**GLYMA_19G131500 Pyrroline-5-carboxylate reductase, Glycine max**

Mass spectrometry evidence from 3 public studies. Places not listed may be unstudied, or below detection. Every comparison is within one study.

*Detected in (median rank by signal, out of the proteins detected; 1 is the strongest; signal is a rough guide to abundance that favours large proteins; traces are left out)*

radicle: rank 1200 of 3100 (1 study)
root: rank 2000 of 5500 (1 study)
leaf: rank 4300 of 7200 (1 study)